== Arabidopsis thaliana DER1 (Derlin-1) [Q8VZU9] ==

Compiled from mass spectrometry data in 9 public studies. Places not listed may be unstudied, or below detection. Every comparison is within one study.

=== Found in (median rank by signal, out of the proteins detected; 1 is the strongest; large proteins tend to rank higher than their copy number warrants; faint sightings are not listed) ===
seed [no. 1600 of 7800 (1 study)]
root [no. 2300 of 6600 (5 studies, 1000 to 2500)]
cultured cells [no. 2200 of 4700 (2 studies, 1700 to 2700)]

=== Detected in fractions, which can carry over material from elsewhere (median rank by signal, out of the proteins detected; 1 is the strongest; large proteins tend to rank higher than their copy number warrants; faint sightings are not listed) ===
seed, polysomes [no. 840 of 5300 (1 study)]
seed, monosomes [no. 1200 of 5900 (1 study)]